Title: APA2 Aspartic proteinase A2, Arabidopsis thaliana [Q8VYL3]

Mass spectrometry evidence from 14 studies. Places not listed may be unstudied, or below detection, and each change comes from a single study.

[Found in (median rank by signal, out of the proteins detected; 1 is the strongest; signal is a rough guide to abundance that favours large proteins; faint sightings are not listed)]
* dry seed | #38 of 2800 (1 study)
* seed | #31 of 1400 (3 studies, 29 to 34)
* seedling | #670 of 4000 (7 studies, 160 to 4100)

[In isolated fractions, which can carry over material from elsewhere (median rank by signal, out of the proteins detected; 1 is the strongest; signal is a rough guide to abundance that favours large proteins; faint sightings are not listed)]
* seed, polysomes | #90 of 5300 (1 study)
* seed, monosomes | #120 of 6300 (1 study)

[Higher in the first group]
* seeds of Arabidopsis thaliana accession Cvi-0 vs seeds of Arabidopsis thaliana accession Col-0; Cvi-0 vs Col-0, imbibed seeds, monosomal fraction: 2.1x (n=3)
* seedlings of Arabidopsis thaliana Col-0; 150 mM NaCl for 2 days vs untreated, in Col-0: quantified only in Col-0 salt (n=3)
* rof1 rof2 double mutant Arabidopsis thaliana seedlings vs wild-type Arabidopsis thaliana seedlings; rof1 rof2 double mutant vs wild type, both at 22 °C: 3.4x (n=3)
* rof1 rof2 double mutant Arabidopsis thaliana seedlings vs wild-type Arabidopsis thaliana seedlings; rof1 rof2 double mutant vs wild type, both after heat acclimation at 37 °C: 4.4x (n=3)

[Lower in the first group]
* seeds of Arabidopsis thaliana Col-0; 48 h vs 26 h after imbibition: 2.7x (n=3)
* seeds of Arabidopsis thaliana Col-0; 72 h vs 48 h after imbibition: 2.9x (n=3)
* whole seedlings of Arabidopsis thaliana Col-0 grown 3 days in the dark; 72 h white light vs 0 h (etiolated): 2.2x (n=3)
* whole seedlings of Arabidopsis thaliana Col-0 grown 3 days in the dark; 96 h white light vs 0 h (etiolated): 2.2x (n=3)
* 3-day-old Arabidopsis thaliana seedlings; heterozygous uS10c deletion vs wild type: 2.9x (n=3)
* Arabidopsis thaliana plants; carbon starvation vs control with carbon, in atg5 knockout: 2.9x (n=4)
* Arabidopsis thaliana plants; nitrogen starvation vs control with nitrogen, in atg5 knockout: 1.8x (n=4)
* Arabidopsis thaliana plants; carbon starvation vs control with carbon, in atg7 knockout: 3.2x (n=4)
* Arabidopsis thaliana plants; nitrogen starvation vs control with nitrogen, in atg7 knockout: 2.2x (n=4); this study has 2 more such comparisons